Protein content of whole untreated wild-type Caenorhabditis elegans [1-500 of 5009]

Pools of several hundred wild-type (N2) nematodes were grown under standard control conditions and lysed whole. These worms serve as the untreated reference in a study of the gut-derived metabolite urolithin A, a compound that induces mitophagy. Because the whole animal was lysed, the profile mixes muscle, intestine, germline, neurons and cuticle.

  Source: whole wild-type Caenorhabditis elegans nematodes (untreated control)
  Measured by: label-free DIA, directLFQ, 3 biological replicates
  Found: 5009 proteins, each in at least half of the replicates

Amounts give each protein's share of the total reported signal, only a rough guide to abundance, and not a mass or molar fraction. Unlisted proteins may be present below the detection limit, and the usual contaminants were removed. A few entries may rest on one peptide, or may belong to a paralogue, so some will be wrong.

rank	gene	protein_name	abundance (ppm)
1	eef-1A.1	Elongation factor 1-alpha	35000
2	act-2	Actin-2	34000
3	ahcy-1	Adenosylhomocysteinase	21000
4	vit-5/vit-4/vit-3	Vitellogenin-5	20000
5	vit-2/vit-1	Vitellogenin-2	19000
6	vit-6	Vitellogenin-6	17000
7	eef-2	Elongation factor 2	17000
8	unc-54	Myosin-4	12000
9	hsp-1	Heat shock protein hsp-1	11000
10	rpl-7A	Large ribosomal subunit protein eL8	8900
11	rpl-4	Large ribosomal subunit protein uL4	8100
12	unc-15	Paramyosin	7700
13	atp-1	ATP synthase subunit alpha, mitochondrial	7600
14	rpl-3	Large ribosomal subunit protein uL3	7400
15	rps-4	Small ribosomal subunit protein eS4	7100
16	atp-2	ATP synthase subunit beta, mitochondrial	6900
17	rps-2	Small ribosomal subunit protein uS5	6800
18	hsp-90	Heat shock protein 90	6800
19	rpl-7	Large ribosomal subunit protein uL30	6800
20	rpl-10L	Large ribosomal subunit protein uL16	6600
21	ant-1.1	ADP/ATP translocase	6400
22	rps-3	Small ribosomal subunit protein uS3	6300
23	rps-18	Small ribosomal subunit protein uS13	5700
24	rpl-18	Large ribosomal subunit protein eL18	5400
25	rpl-13	Large ribosomal subunit protein eL13	5300
26	rack-1	Small ribosomal subunit protein RACK1	5200
27	rps-3A	Small ribosomal subunit protein eS1	5100
28	vgln-1	K Homology domain-containing protein	5100
29	rpl-32	60S ribosomal protein L32	5000
30	rpl-8	Large ribosomal subunit protein uL2	4900
31	pdi-2	Protein disulfide-isomerase 2	4800
32	F46H5.3	Probable arginine kinase F46H5.3	4300
33	rps-19	Small ribosomal subunit protein eS19	4300
34	rps-9	Small ribosomal subunit protein uS4	4100
35	hsp-60	Chaperonin homolog Hsp-60, mitochondrial	4000
36	rpl-14	Large ribosomal subunit protein eL14	3700
37	gdh-1	Glutamate dehydrogenase	3700
38	rpl-26	Large ribosomal subunit protein uL24	3700
39	rps-20	Small ribosomal subunit protein uS10	3600
40	F01G4.6	Phosphate carrier protein, mitochondrial	3600
41	rps-27	Small ribosomal subunit protein eS27	3600
42	vha-13	V-type proton ATPase catalytic subunit A	3600
43	rps-7	Small ribosomal subunit protein eS7	3500
44	unc-87	Protein unc-87	3400
45	rps-11	Small ribosomal subunit protein uS17	3400
46	acdh-1	Short/branched chain specific acyl-CoA dehydrogenase, mitochondrial	3400
47	cts-1	Probable citrate synthase, mitochondrial	3300
48	ant-1.4	ADP/ATP translocase	3200
49	vdac-1	Probable voltage-dependent anion-selective channel	3200
50	tkt-1	transketolase	3100
51	rpl-21	Large ribosomal subunit protein eL21	3100
52	lec-1	32 kDa beta-galactoside-binding lectin	3100
53	eef-1G	Probable elongation factor 1-gamma	3100
54	rps-16	Small ribosomal subunit protein uS9	3000
55	rpl-6	Large ribosomal subunit protein eL6	2900
56	tsn-1	Staphylococcal nuclease domain-containing protein 1	2900
57	rpl-13A	Large ribosomal subunit protein uL13	2900
58	rpl-5	Large ribosomal subunit protein uL18	2900
59	rpl-23	Large ribosomal subunit protein uL14	2800
60	clik-1	Calponin-like protein OV9M	2800
61	mel-32	Serine hydroxymethyltransferase	2700
62	sca-1	Calcium-transporting ATPase	2700
63	rpl-28	Large ribosomal subunit protein eL28	2700
64	rpl-35	Large ribosomal subunit protein uL29	2700
65	his-41/his-4	Probable histone H2B 3	2600
66	rpl-12	Large ribosomal subunit protein uL11	2600
67	rps-26	Small ribosomal subunit protein eS26	2500
68	rps-14	Small ribosomal subunit protein uS11	2500
69	rps-13	Small ribosomal subunit protein uS15	2500
70	lbp-6	Fatty acid-binding protein homolog 6	2400
71	ifb-1	Intermediate filament protein ifb-1	2400
72	aco-2	Probable aconitate hydratase, mitochondrial	2400
73	eat-6	Sodium/potassium-transporting ATPase subunit alpha	2300
74	rps-8	Small ribosomal subunit protein eS8	2300
75	rpl-18A	Large ribosomal subunit protein eL20	2300
76	rpl-27a	Large ribosomal subunit protein uL15	2300
77	alh-8	Probable methylmalonate-semialdehyde/malonate-semialdehyde dehydrogenase [acylating], mitochondrial	2300
78	pmt-2	Phosphoethanolamine N-methyltransferase 2	2300
79	rps-5	Small ribosomal subunit protein uS7	2300
80	rpl-22	Large ribosomal subunit protein eL22	2200
81	rpl-35A	Large ribosomal subunit protein eL33	2200
82	rpl-34	Large ribosomal subunit protein eL34	2200
83	rps-6	Small ribosomal subunit protein eS6	2200
84	rpl-9	Large ribosomal subunit protein uL6	2200
85	vha-12	V-type proton ATPase subunit B 1	2200
86	enol-1	Enolase	2200
87	pdi-3	Protein disulfide-isomerase	2100
88	rpl-17	Large ribosomal subunit protein uL22	2100
89	rpl-15	Large ribosomal subunit protein eL15	2100
90	dim-1	Disorganized muscle protein 1	2100
91	myo-3	Myosin-3	2100
92	rpl-27	Large ribosomal subunit protein eL27	2000
93	fau-1	Ubiquitin-like domain-containing protein	2000
94	ucr-1	Cytochrome b-c1 complex subunit 1, mitochondrial	2000
95	fln-1	Calponin-homology (CH) domain-containing protein	1900
96	atpA	ATP synthase subunit alpha	1900
97	hsp-6	Heat shock protein hsp-6	1900
98	rplp-0	Large ribosomal subunit protein uL10	1900
99	ech-6	Probable enoyl-CoA hydratase, mitochondrial	1900
100	rps-0	Small ribosomal subunit protein uS2	1900
101	vit-4/vit-3	Vitellogenin-4	1900
102	mdh-2	Malate dehydrogenase, mitochondrial	1900
103	rpl-36	Large ribosomal subunit protein eL36	1900
104	inf-1	Eukaryotic initiation factor 4A	1800
105	crt-1	Calreticulin	1800
106	rpl-24	Large ribosomal subunit protein eL24	1800
107	rps-23	Small ribosomal subunit protein uS12	1800
108	rps-17	Small ribosomal subunit protein eS17	1800
109	atp-3	Oligomycin sensitivity conferral protein	1800
110	pck-2	Phosphoenolpyruvate carboxykinase [GTP]	1800
111	ifb-2	Intermediate filament protein ifb-2	1700
112	aco-1	Cytoplasmic aconitate hydratase	1700
113	aldo-2	Fructose-bisphosphate aldolase 2	1700
114	myo-2	Myosin-2	1700
115	idh-1	Isocitrate dehydrogenase [NADP]	1700
116	unc-52	Basement membrane proteoglycan	1700
117	hsp-3	Heat shock 70 kDa protein C	1700
118	ketn-1	Kettin homolog	1700
119	cgh-1	ATP-dependent RNA helicase cgh-1	1700
120	gfi-1	ET module	1600
121	sams-1	Probable S-adenosylmethionine synthase 1	1600
122	rpl-11.2/rpl-11.1	Large ribosomal subunit protein uL5B	1600
123	fasn-1	Fatty acid synthase	1600
124	pygl-1	Alpha-1,4 glucan phosphorylase	1600
125	myo-1	Myosin-1	1600
126	tba-2	Tubulin alpha-2 chain	1600
127	rpl-10a	Large ribosomal subunit protein uL1	1500
128	gpd-1/gpd-3/gpd-4	Glyceraldehyde-3-phosphate dehydrogenase 1	1500
129	vha-8	V-type proton ATPase subunit E	1500
130	vit-1	Vitellogenin-1	1500
131	CELE_W08E12.7	Peptidase M24 domain-containing protein	1400
132	rpl-19	Large ribosomal subunit protein eL19	1400
133	htz-1	Histone H2A.V	1400
134	uba-1	E1 ubiquitin-activating enzyme	1400
135	hphd-1	Hydroxyacid-oxoacid transhydrogenase, mitochondrial	1400
136	cyn-7	Peptidyl-prolyl cis-trans isomerase 7	1300
137	cdc-48.1/cdc-48.2	Transitional endoplasmic reticulum ATPase homolog 1	1300
138	pab-1	Polyadenylate-binding protein	1300
139	cct-2	T-complex protein 1 subunit beta	1300
140	unc-22	Twitchin	1300
141	pyk-1	Pyruvate kinase	1300
142	alh-1	Aldehyde dehydrogenase domain-containing protein	1300
143	rpl-31	Large ribosomal subunit protein eL31	1300
144	act-5	Actin	1300
145	his-1	Histone H4	1300
146	ifc-2	Intermediate filament protein ifc-2	1300
147	cct-3	T-complex protein 1 subunit gamma	1300
148	hsp-4/hsp-3	Endoplasmic reticulum chaperone BiP homolog	1300
149	rpl-30	Large ribosomal subunit protein eL30	1200
150	cct-8	T-complex protein 1 subunit theta	1200
151	F27D4.1	Probable electron transfer flavoprotein subunit alpha, mitochondrial	1200
152	CELE_Y69A2AR.18	F-ATPase gamma subunit	1200
153	phb-2	Mitochondrial prohibitin complex protein 2	1200
154	hsp-110	Heat shock protein 110	1200
155	idha-1	Probable isocitrate dehydrogenase [NAD] subunit alpha, mitochondrial	1200
156	aars-2	Alanine--tRNA ligase, cytoplasmic	1200
157	cey-2	CSD domain-containing protein	1200
158	ola-1	Obg-like ATPase 1	1200
159	car-1	Protein LSM14 homolog car-1	1200
160	par-5/ftt-2	14-3-3-like protein 1	1200
161	rps-15	Small ribosomal subunit protein uS19	1200
162	msp-3/msp-152/msp-78/…	Major sperm protein 3	1100
163	clu-1	Clustered mitochondria protein homolog	1100
164	iff-1/iff-2	Eukaryotic translation initiation factor 5A-1	1100
165	his-3	Histone H2A	1100
166	egl-45	Eukaryotic translation initiation factor 3 subunit A	1100
167	let-805	Fibronectin type-III domain-containing protein	1100
168	msra-1	peptide-methionine (S)-S-oxide reductase	1100
169	lec-2	32 kDa GBP	1100
170	cct-5	T-complex protein 1 subunit epsilon	1100
171	mup-2	Troponin T	1100
172	enpl-1	Endoplasmin homolog	1100
173	lmn-1	Lamin-1	1100
174	mig-6	Papilin	1100
175	pdi-1	Protein disulfide-isomerase 1	1100
176	mdh-1	Malate dehydrogenase, cytoplasmic	1100
177	tct-1	Translationally-controlled tumor protein homolog	1100
178	ogdh-1	2-oxoglutarate dehydrogenase, mitochondrial	1100
179	tars-1	Threonine--tRNA ligase, cytoplasmic	1100
180	gcn-1	TOG domain-containing protein	1000
181	rpl-39	Large ribosomal subunit protein eL39	1000
182	chc-1	Probable clathrin heavy chain 1	1000
183	gtbp-1	Ras GTPase-activating protein-binding protein gtbp-1	1000
184	acaa-2	3-ketoacyl-CoA thiolase, mitochondrial	1000
185	nuo-5	NADH-ubiquinone oxidoreductase 75 kDa subunit, mitochondrial	1000
186	pam-1	Puromycin-sensitive aminopeptidase	980
187	gpd-3	Glyceraldehyde-3-phosphate dehydrogenase 3	960
188	dars-1	Aspartate--tRNA ligase, cytoplasmic	960
189	ech-1.2	Trifunctional enzyme subunit alpha, mitochondrial	960
190	cct-4	T-complex protein 1 subunit delta	960
191	adk-1	Adenosine kinase	950
192	pyc-1	Pyruvate carboxylase 1	950
193	ubq-2	Ubiquitin-ribosomal protein eL40 fusion protein	940
194	hach-1	3-hydroxyisobutyryl-CoA hydrolase, mitochondrial	940
195	dhc-1	Dynein heavy chain, cytoplasmic	940
196	kars-1	Lysine--tRNA ligase	930
197	pcca-1	Propionyl-CoA carboxylase alpha chain, mitochondrial	920
198	ifa-1	Intermediate filament protein ifa-1	910
199	ndk-1	Nucleoside diphosphate kinase	910
200	rps-25	Small ribosomal subunit protein eS25	910
201	rpl-36A	Large ribosomal subunit protein eL42	900
202	mua-6	Intermediate filament protein ifa-2	890
203	unc-89	Muscle M-line assembly protein unc-89	890
204	sec-61.a	Translocon Sec61/SecY plug domain-containing protein	890
205	icl-1	Bifunctional glyoxylate cycle protein	890
206	imb-3	Importin N-terminal domain-containing protein	890
207	alh-9	Putative aldehyde dehydrogenase family 7 member A1 homolog	880
208	cct-1	T-complex protein 1 subunit alpha	870
209	glp-4	Valine--tRNA ligase	870
210	rps-15a	Ribosomal Protein, Small subunit	870
211	rps-24	Small ribosomal subunit protein eS24	860
212	fum-1	Probable fumarate hydratase, mitochondrial	850
213	kat-1	Acetyl-CoA acetyltransferase homolog, mitochondrial	850
214	atn-1	Alpha-actinin, sarcomeric	850
215	pgl-1	Guanyl-specific ribonuclease pgl-1	840
216	nol-56	Nucleolar protein 56	840
217	tufm-1	Elongation factor Tu, mitochondrial	830
218	ran-1	GTP-binding nuclear protein ran-1	820
219	vig-1	Hyaluronan/mRNA-binding protein domain-containing protein	820
220	pgk-1	Probable phosphoglycerate kinase	810
221	cct-6	T-complex protein 1 subunit zeta	810
222	rps-29	Small ribosomal subunit protein uS14	800
223	rps-28	Small ribosomal subunit protein eS28	800
224	pod-2	Acetyl-CoA carboxylase	800
225	acer-1	Acetyl-CoA hydrolase	800
226	lfi-1	Rootletin-like coiled-coil domain-containing protein	790
227	gta-1	Probable 4-aminobutyrate aminotransferase, mitochondrial	790
228	nol-58	Nop domain-containing protein	790
229	tbb-2	Tubulin beta-2 chain	780
230	rpn-1	26S proteasome non-ATPase regulatory subunit 2	780
231	rpl-23A.1/rpl-23A.2	Large ribosomal subunit protein uL23A	780
232	erm-1	Moesin/ezrin/radixin homolog 1	780
233	plp-1	Transcriptional activator plp-1	770
234	fib-1	rRNA 2'-O-methyltransferase fibrillarin	770
235	trap-1	Translocon-associated protein subunit alpha	770
236	gars-1	Glycine--tRNA ligase	760
237	suca-1	Succinate--CoA ligase [ADP-forming] subunit beta, mitochondrial	760
238	C28H8.3	Uncharacterized helicase C28H8.3	760
239	pars-1	proline--tRNA ligase	740
240	prmt-1	Protein arginine N-methyltransferase 1	740
241	cct-7	T-complex protein 1 subunit eta	740
242	CELE_T02G5.7	Acetyl-CoA C-acetyltransferase	740
243	sip-1	Stress-induced protein 1	740
244	F37C4.5	Protein F37C4.5	740
245	sdha-1	Succinate dehydrogenase [ubiquinone] flavoprotein subunit, mitochondrial	740
246	eif-3.B	Eukaryotic translation initiation factor 3 subunit B	740
247	icd-2	Nascent polypeptide-associated complex subunit alpha	730
248	qars-1	Probable glutamine--tRNA ligase	730
249	mars-1	Methionine--tRNA ligase, cytoplasmic	730
250	lea-1	Plant Late Embryo Abundant (LEA) related	730
251	rme-1	Dynamin-type G domain-containing protein	730
252	ears-1	glutamate--tRNA ligase	720
253	cey-4	CSD domain-containing protein	710
254	CELE_Y37E3.17	Dimethylglycine dehydrogenase, mitochondrial	710
255	asb-2	ATP synthase F(0) complex subunit B2, mitochondrial	710
256	CELE_T23E7.2	Aggrecan core protein	710
257	his-2/his-71/his-72	Histone H3	700
258	cyn-1/cyn-2/cyn-7	Peptidyl-prolyl cis-trans isomerase 1	700
259	rpn-3	26S proteasome non-ATPase regulatory subunit 3	700
260	rml-1	UTP--glucose-1-phosphate uridylyltransferase	700
261	hel-1	Spliceosome RNA helicase DDX39B homolog	700
262	CELE_Y47G6A.15	DUF148 domain-containing protein	690
263	elo-1	Long chain fatty acid elongase 1	690
264	cyc-2.1	Cytochrome c 2.1	680
265	lap-2	Putative aminopeptidase W07G4.4	680
266	nucl-1	Nucleolin homolog 1	680
267	rpn-2	26S proteasome non-ATPase regulatory subunit 1	680
268	ldp-1	Lipid droplet localized protein	680
269	unc-27	Troponin I 2	680
270	gyf-1	GYF domain-containing protein gyf-1	680
271	CELE_F44E7.4	Insulin-degrading enzyme	670
272	csr-1	Piwi domain-containing protein	670
273	CELE_F32B5.1	arginine kinase	670
274	rab-1	RAB family	670
275	fkb-6	peptidylprolyl isomerase	670
276	ctsa-1.1	Serine carboxypeptidase ctsa-1.1	660
277	laf-1	ATP-dependent RNA helicase laf-1	660
278	pdhb-1	Pyruvate dehydrogenase E1 component subunit beta, mitochondrial	660
279	pat-2	Integrin alpha pat-2	660
280	abcf-2	ABC transporter domain-containing protein	650
281	iars-1	Isoleucine--tRNA ligase, cytoplasmic	650
282	dld-1	Dihydrolipoyl dehydrogenase, mitochondrial	650
283	vha-11	V-type proton ATPase subunit C	650
284	fbp-1	Fructose-1,6-bisphosphatase isozyme 2	650
285	mec-7/tbb-2	Tubulin beta-1 chain	640
286	ard-1	3-hydroxyacyl-CoA dehydrogenase type-2	640
287	cif-1	COP9/Signalosome and eIF3 complex-shared subunit 1	640
288	CELE_Y71F9AL.9	CUE domain-containing protein	630
289	eif-3.C	Eukaryotic translation initiation factor 3 subunit C	630
290	cey-3	CSD domain-containing protein	630
291	lev-11	Tropomyosin isoforms a/b/d/f	630
292	C32F10.8	alanine transaminase	620
293	epi-1	Laminin-like protein epi-1	620
294	unc-70	Spectrin beta chain	620
295	gln-3	Glutamine synthetase	620
296	nmy-1	Myosin-11	610
297	ttr-15	Transthyretin-like protein 15	610
298	cyn-5	Peptidyl-prolyl cis-trans isomerase 5	610
299	nmy-2	Myosin-11	610
300	dpyd-1	Dihydropyrimidine dehydrogenase [NADP(+)]	610
301	spc-1	Spectrin alpha chain	600
302	wago-1	Argonaute protein wago-1	600
303	atad-3	ATPase family AAA domain-containing protein 3	600
304	T25B9.9	6-phosphogluconate dehydrogenase, decarboxylating	600
305	lars-1	Leucine--tRNA ligase	590
306	rpt-1	26S proteasome regulatory subunit 7	590
307	F53E2.2	Actin-depolymerizing factor 1, isoforms a/b	580
308	rpt-4	Probable 26S proteasome regulatory subunit 10B	580
309	pccb-1	Propionyl-CoA carboxylase beta chain, mitochondrial	580
310	pbs-2	Proteasome subunit beta	580
311	lec-5	Galectin	580
312	pas-3	Proteasome subunit alpha type-4	570
313	sars-1	Probable serine--tRNA ligase, cytoplasmic	570
314	pyr-1	Multifunctional protein pyr-1	570
315	sucl-1	Succinate--CoA ligase [ADP/GDP-forming] subunit alpha, mitochondrial	570
316	got-1.2	Aspartate aminotransferase, cytoplasmic	570
317	glh-1/glh-2	ATP-dependent RNA helicase glh-1	570
318	ucr-2.1	Peptidase_M16 domain-containing protein	570
319	npp-9	Nuclear Pore complex Protein	570
320	tpi-1	Triosephosphate isomerase	560
321	oatr-1	Probable ornithine aminotransferase, mitochondrial	560
322	phdh-1	D-3-phosphoglycerate dehydrogenase	560
323	ctps-1	CTP synthase	560
324	tln-1	FERM domain-containing protein	560
325	ZC434.8	Probable arginine kinase ZC434.8	550
326	asb-1	ATP synthase F(0) complex subunit B1, mitochondrial	550
327	adss-1	Adenylosuccinate synthetase	550
328	eif-2gamma	protein-synthesizing GTPase	550
329	rpn-5	PCI domain-containing protein	550
330	msp-152/msp-77	Major sperm protein 152	540
331	gldc-1	Glycine cleavage system P protein	540
332	rpt-2	Probable 26S proteasome regulatory subunit 4	540
333	dhs-28	SCP2 domain-containing protein	540
334	copg-1	Probable coatomer subunit gamma	540
335	rpl-23A.2	Large ribosomal subunit protein uL23B	530
336	mccc-1	Methylcrotonoyl-CoA carboxylase subunit alpha, mitochondrial	530
337	mca-3	Calcium-transporting ATPase	530
338	gcst-1	Aminomethyltransferase	530
339	tni-4/tni-1/unc-27/…	Troponin I 4	530
340	pck-1	Phosphoenolpyruvate carboxykinase [GTP]	530
341	isp-1	Cytochrome b-c1 complex subunit Rieske, mitochondrial	530
342	vha-15	Probable V-type proton ATPase subunit H 2	520
343	tcc-1	Ribosome-binding protein 1	520
344	eif-2alpha	Eukaryotic translation initiation factor 2 subunit 1	520
345	rop-1	RNA-binding protein RO60	520
346	deb-1	Vinculin	520
347	acs-4	long-chain-fatty-acid--CoA ligase	520
348	rpl-37.2	Large ribosomal subunit protein eL37	520
349	ivd-1	Isovaleryl-CoA dehydrogenase, mitochondrial	520
350	acly-1	Probable ATP-citrate synthase	510
351	rars-1	Probable arginine--tRNA ligase, cytoplasmic	510
352	ddx-17	RNA helicase	510
353	got-2.2	Aspartate aminotransferase	510
354	acp-6	Histidine phosphatase family protein	510
355	tald-1	Transaldolase	510
356	rpl-37A	Large ribosomal subunit protein eL43	510
357	paa-1	Probable serine/threonine-protein phosphatase PP2A regulatory subunit	500
358	acdh-12	Very long-chain specific acyl-CoA dehydrogenase, mitochondrial	500
359	prdx-2	Peroxiredoxin prdx-2	500
360	aass-1	Saccharopine dehydrogenase	490
361	far-2	Fatty-acid and retinol-binding protein 2	490
362	dbt-1	Lipoamide acyltransferase component of branched-chain alpha-keto acid dehydrogenase complex, mitochondrial	490
363	erfa-3	Tr-type G domain-containing protein	490
364	adh-5	Alcohol dehydrogenase class-3	490
365	nap-1	Nucleosome assembly protein 1-like 1	490
366	fah-1	Fumarylacetoacetase	480
367	acs-13	Long-chain-fatty-acid--CoA ligase	480
368	eif-3.H	Eukaryotic translation initiation factor 3 subunit H	480
369	pas-4	Proteasome subunit alpha type-7	480
370	pdha-1	Probable pyruvate dehydrogenase E1 component subunit alpha, mitochondrial	480
371	nst-1	Guanine nucleotide-binding protein-like 3 homolog	480
372	larp-1	La-related protein 1	480
373	tpp-2	Tripeptidyl-peptidase 2	480
374	pfn-1	Profilin-1	480
375	cpn-3	Calponin-homology (CH) domain-containing protein	480
376	ribo-1	Dolichyl-diphosphooligosaccharide--protein glycosyltransferase subunit 1	480
377	copb-1	Coatomer subunit beta	480
378	dlat-1	Dihydrolipoyllysine-residue acetyltransferase component of pyruvate dehydrogenase complex, mitochondrial	480
379	tag-18	Uncharacterized protein	470
380	hrpk-1	Heterogeneous nuclear ribonucleoprotein K homolog	470
381	vps-13a	Vacuolar protein sorting-associated protein 13	470
382	gpi-1	Glucose-6-phosphate isomerase	470
383	copb-2	Probable coatomer subunit beta'	470
384	nog-1	Nucleolar GTP-binding protein 1	470
385	usp-5	Ubiquitin carboxyl-terminal hydrolase	470
386	dkc-1	Putative H/ACA ribonucleoprotein complex subunit 4	470
387	sucg-1	Succinate--CoA ligase [GDP-forming] subunit beta, mitochondrial	460
388	bcat-1	Branched-chain-amino-acid aminotransferase, cytosolic	460
389	dpt-1	Dipeptidyl peptidase 3	460
390	ssb-1	Lupus La protein	460
391	abcf-1	ABC transporter domain-containing protein	460
392	vab-10	Microtubule-actin cross-linking factor 1	460
393	hrpr-1	RRM domain-containing protein	450
394	csq-1	Calsequestrin	450
395	let-754	Adenylate kinase	450
396	hpo-29	N-alpha-acetyltransferase 16, NatA auxiliary subunit	450
397	pmt-1	Phosphoethanolamine N-methyltransferase 1	450
398	ril-1	RNAi-Induced Longevity	450
399	icd-1	Transcription factor BTF3 homolog	450
400	CELE_Y55F3AM.13	FH2 domain-containing protein	450
401	let-711	CCR4-NOT transcription complex subunit let-711	450
402	gmpr-1	GMP reductase	440
403	dlst-1	Dihydrolipoyllysine-residue succinyltransferase component of 2-oxoglutarate dehydrogenase complex, mitochondrial	440
404	rpt-6	26S proteasome regulatory subunit 8	440
405	ifg-1	MIF4G domain-containing protein	440
406	let-716	rRNA biogenesis protein RRP5	440
407	ret-1	Reticulon-like protein	440
408	atp-5	ATP synthase subunit d, mitochondrial	440
409	pqn-22	Zasp-like motif domain-containing protein	430
410	pgm-2	Phosphoglucomutase-2	430
411	irg-7	Protein irg-7	430
412	pas-7	Proteasome subunit alpha type-3	430
413	rsp-3	Probable splicing factor, arginine/serine-rich 3	430
414	tnt-2	Troponin T	420
415	cars-1	Cysteine--tRNA ligase, cytoplasmic	420
416	iff-2	Eukaryotic translation initiation factor 5A-2	420
417	gsr-1	Glutathione reductase, mitochondrial	420
418	pbs-5	Proteasome subunit pbs-5	420
419	eel-1	HECT-type E3 ubiquitin transferase	420
420	cand-1	Cullin-associated NEDD8-dissociated protein 1	420
421	gdi-1	Rab GDP dissociation inhibitor	420
422	fipr-21	FIP (Fungus-Induced Protein) Related	410
423	asp-1	Aspartic protease 1	410
424	fat-2	Delta(12) fatty acid desaturase fat-2	410
425	copa-1	Coatomer subunit alpha	410
426	dhs-25	(3R)-3-hydroxyacyl-CoA dehydrogenase	410
427	sqd-1	RRM domain-containing protein	410
428	rps-12	Small ribosomal subunit protein eS12	410
429	alp-1	PDZ and LIM domain protein Zasp	410
430	prps-1	ribose-phosphate diphosphokinase	410
431	nuo-4	NADH dehydrogenase [ubiquinone] 1 alpha subcomplex subunit 10, mitochondrial	410
432	bckd-1A	2-oxoisovalerate dehydrogenase subunit alpha, mitochondrial	410
433	C05C10.3	Probable succinyl-CoA:3-ketoacid coenzyme A transferase, mitochondrial	400
434	lec-3	32 kDa beta-galactoside-binding lectin lec-3	400
435	R53.4	Putative ATP synthase subunit f, mitochondrial	400
436	pes-9	Peptidase M20 dimerisation domain-containing protein	400
437	arf-1	ADP-ribosylation factor 1-like 2	400
438	rab-11.1	Ras-related protein rab-11.1	400
439	gpdh-2	Probable glycerol-3-phosphate dehydrogenase 2	390
440	ipgm-1	2,3-bisphosphoglycerate-independent phosphoglycerate mutase	390
441	nra-4	Nicotinic receptor-associated protein 4	390
442	rpn-7	26S proteasome non-ATPase regulatory subunit 6	390
443	nkb-1	Sodium/potassium-transporting ATPase subunit beta-1	390
444	T22D1.3	Inosine-5'-monophosphate dehydrogenase	390
445	nduf-11	Complex I-B14.7	390
446	lbp-9	Fatty acid-binding protein homolog 9	380
447	pgm-1	phosphoglucomutase (alpha-D-glucose-1,6-bisphosphate-dependent)	380
448	pod-1	Coronin-7	380
449	pbs-7	Proteasome subunit beta	380
450	fars-3	Phenylalanine--tRNA ligase beta subunit	380
451	F58F12.1	ATP synthase subunit delta, mitochondrial	380
452	nduf-9	NADH dehydrogenase [ubiquinone] 1 alpha subcomplex subunit 9, mitochondrial	380
453	mtrr-1	Methionine synthase reductase	380
454	ldh-1	L-lactate dehydrogenase	380
455	sti-1	Stress-induced-phosphoprotein 1	370
456	pas-5	Proteasome subunit alpha type-5	370
457	hrpa-1	Heterogeneous nuclear ribonucleoprotein A1	370
458	pdi-6	Protein disulfide-isomerase A6 homolog	370
459	pah-1	Phenylalanine-4-hydroxylase	370
460	eif-3.D	Eukaryotic translation initiation factor 3 subunit D	370
461	mccc-2	Probable methylcrotonoyl-CoA carboxylase beta chain, mitochondrial	370
462	eif-3.L	Eukaryotic translation initiation factor 3 subunit L	370
463	puf-12	Pumilio domain-containing protein 12	370
464	gas-1	Probable NADH dehydrogenase [ubiquinone] iron-sulfur protein 2, mitochondrial	370
465	maph-1.1	Microtubule-associated protein homolog maph-1.1	370
466	ttr-16	Transthyretin-like protein 16	370
467	gspd-1	Glucose-6-phosphate 1-dehydrogenase	370
468	ahsa-1	Activator of Hsp90 ATPase AHSA1-like N-terminal domain-containing protein	370
469	map-2	Methionine aminopeptidase 2	360
470	fkb-5	peptidylprolyl isomerase	360
471	pbs-4	Proteasome subunit beta type-2	360
472	hmg-1.1	HMG box domain-containing protein	360
473	nsun-2	tRNA (cytosine(34)-C(5))-methyltransferase	360
474	prp-8	Pre-mRNA-splicing factor 8 homolog	360
475	pas-1	Proteasome subunit alpha type-6	360
476	nmt-1	Probable glycylpeptide N-tetradecanoyltransferase	360
477	cyn-3	Peptidyl-prolyl cis-trans isomerase 3	350
478	hars-1	Histidine--tRNA ligase	350
479	abce-1	ABC transporter, class E	350
480	rpn-13	Proteasomal ubiquitin receptor ADRM1 homolog	350
481	alh-13	Probable delta-1-pyrroline-5-carboxylate synthase	350
482	nuo-2	NADH dehydrogenase [ubiquinone] iron-sulfur protein 3, mitochondrial	350
483	ampd-1	AMP deaminase	350
484	sdhb-1	Succinate dehydrogenase [ubiquinone] iron-sulfur subunit, mitochondrial	350
485	ntfc-1	Cytosolic purine 5'-nucleotidase	350
486	wars-1	Tryptophan--tRNA ligase, cytoplasmic	350
487	clik-2	Calponin-like protein clik-2	350
488	snrp-200	U5 small nuclear ribonucleoprotein 200 kDa helicase	350
489	anc-1	Nuclear anchorage protein 1	350
490	vha-14	V-type proton ATPase subunit D	350
491	pbs-1	Proteasome subunit beta	350
492	lec-6	Galectin	340
493	nars-1	Asparagine--tRNA ligase, cytoplasmic	340
494	C05D11.1	Uncharacterized protein C05D11.1	340
495	cdc-48.2	Transitional endoplasmic reticulum ATPase homolog 2	340
496	iffb-1	Eukaryotic translation initiation factor 5B	340
497	vbh-1	RNA helicase	340
498	hpd-1	4-hydroxyphenylpyruvate dioxygenase	340
499	ifa-4	Intermediate filament protein ifa-4	340
500	pmp-5	ABC transporter domain-containing protein	340

Vitellogenins rank among the most abundant proteins. These are yolk proteins made in the intestine of adult hermaphrodites and loaded into oocytes. Body-wall muscle myosin (unc-54) and paramyosin (unc-15) are also prominent, alongside translation elongation factors, ribosomal proteins and mitochondrial ATP synthase.